## Trypanosoma cruzi TCDM_00135 (CRAL-TRIO domain-containing protein)

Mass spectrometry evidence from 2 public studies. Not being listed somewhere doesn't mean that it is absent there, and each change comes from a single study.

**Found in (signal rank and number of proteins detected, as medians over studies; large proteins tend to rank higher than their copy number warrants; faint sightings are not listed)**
* cultured cells (Trypanosoma cruzi with Rattus norvegicus) [rank 1000 of 3100 (1 study)]
* cultured cells [rank 1100 of 3400 (2 studies, 350 to 1800)]

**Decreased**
* metacyclic trypomastigotes vs epimastigotes [Trypanosoma cruzi Sylvio X10 metacyclic trypomastigotes purified from culture vs Trypanosoma cruzi Sylvio X10 epimastigotes from axenic culture]: 2.7-fold (n=4)
* amastigotes vs epimastigotes [Trypanosoma cruzi Sylvio X10 amastigotes purified from infected H9-C2 cardiomyocyte cultures vs Trypanosoma cruzi Sylvio X10 epimastigotes from axenic culture]: 3.2-fold (n=4)